# DNA gyrase subunit B (gyrB) in Escherichia coli [P0AES6]

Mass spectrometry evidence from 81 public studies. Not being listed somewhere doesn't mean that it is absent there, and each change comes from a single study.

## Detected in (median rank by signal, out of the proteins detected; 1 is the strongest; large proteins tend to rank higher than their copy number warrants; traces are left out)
- cultured cells (Escherichia coli with Escherichia virus T7) — rank 150 of 2700 (1 study)
- cultured cells (Escherichia coli with Piromyces finnis) — rank 170 of 1600 (1 study)
- cultured cells (Escherichia coli with Eggerthella lenta) — rank 230 of 1300 (1 study)
- cultured cells — rank 260 of 1600 (65 studies, middle half 200 to 340)
- biofilm — rank 300 of 2100 (2 studies)
- adhered cells — rank 350 of 1000 (1 study)
- cultured cells (Escherichia coli with Escherichia phage hildybeyeler) — rank 570 of 2400 (1 study)
- SNU-C5 cells (Homo sapiens with Escherichia coli) — rank 4100 of 9100 (1 study)

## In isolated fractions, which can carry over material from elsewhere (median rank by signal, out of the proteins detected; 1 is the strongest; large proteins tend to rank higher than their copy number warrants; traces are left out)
- cultured cells, membrane vesicles, gradient fraction 8 — rank 36 of 2000 (1 study)
- cultured cells, membrane vesicles — rank 40 of 1500 (1 study)
- cultured cells, membrane vesicles, gradient fraction 7 — rank 49 of 2000 (1 study)
- cultured cells, membrane vesicles, gradient fraction 11 — rank 52 of 1900 (1 study)
- cultured cells, membrane vesicles, gradient fraction 10 — rank 48 of 1100 (1 study)
- cultured cells, membranes — rank 76 of 2000 (1 study)
- cultured cells, membrane vesicles, gradient fraction 6 — rank 84 of 2000 (1 study)
- cultured cells, membrane vesicles, gradient fraction 2 — rank 57 of 760 (1 study)
- cultured cells, protein aggregates — rank 120 of 2400 (1 study)
- cultured cells, membrane vesicles, gradient fraction 5 — rank 120 of 2000 (1 study)
- cultured cells, membrane vesicles, gradient fraction 3 — rank 110 of 1600 (1 study)
- cultured cells, membrane vesicles, gradient fraction 4 — rank 120 of 2000 (1 study)
- cultured cells, insoluble fraction — rank 94 of 770 (2 studies, 85 to 100)
- culture medium (Escherichia phage lambda with Escherichia coli) — rank 140 of 1500 (1 study)
- cultured cells, 20S particles — rank 140 of 1100 (1 study)
- cultured cells, 30S ribosomal particles — rank 160 of 1000 (1 study)
- cultured cells, OOPS interphase — rank 170 of 1100 (1 study)
- cultured cells, 40S particles — rank 190 of 1000 (1 study)
- colony biofilm, outer membrane and extracellular matrix — rank 150 of 610 (1 study)
- cultured cells, soluble high molecular weight fraction — rank 270 of 1800 (1 study)
- cultured cells, 50S ribosomal particles — rank 190 of 860 (1 study)
- cultured cells, inclusion bodies — rank 250 of 1100 (1 study)
- cultured cells, soluble fraction — rank 430 of 2100 (1 study)

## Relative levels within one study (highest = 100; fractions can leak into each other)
- fractions of cultured cells: membrane vesicles, gradient fraction 8 100, membrane vesicles 97, membrane vesicles, gradient fraction 7 82, membrane vesicles, gradient fraction 2 76, down to membrane vesicles, gradient fraction 5 57
- fractions of cultured cells: Tris/SDS-soluble fraction 100, Tris-soluble fraction 56, Tris/Triton X-100-soluble fraction 49

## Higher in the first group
- Escherichia coli cells grown in M9 minimal medium | glucose plus casamino acids vs glucose only, strain LY177 | 2.1× (n=3)
- human SNU-C5 colorectal cancer cells | EPEC-0 infection (2 h) vs uninfected | 7.1× (n=2)
- human SNU-C5 colorectal cancer cells | EPEC-1 infection (2 h) vs uninfected | 36× (n=2)
- human SNU-C5 colorectal cancer cells | EPEC-2 infection (2 h) vs uninfected | 29× (n=2)
- human SNU-C5 colorectal cancer cells | EPEC-1 TirAA infection (2 h) vs uninfected | 43× (n=2)

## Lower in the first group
- Escherichia coli cells grown in M9 minimal medium | strain LY177 vs strain BW25113, both in glucose | 1.8× (n=3)

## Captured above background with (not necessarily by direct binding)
- anti-FLAG pull-downs from Escherichia coli K12 lysate with TEV elution | RpoB-SPA pull-down vs untagged K12 mock pull-down | 2.5× (n=3, technical repeats)
- Escherichia coli M6 mutant cells | Cysto-33 probe pull-down vs DMSO control | 2.3× (n=4)
- photoaffinity probe streptavidin pull-downs from Escherichia coli K-12 lysate | phosphohistidine analog probe pull-down vs methyl control probe pull-down | 3.5× (n=3)

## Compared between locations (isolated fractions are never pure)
- Escherichia coli K-12 MG1655 cells grown in LB to early stationary phase | Tris/SDS-soluble fraction vs Tris-soluble fraction | 1.8× higher (n=3)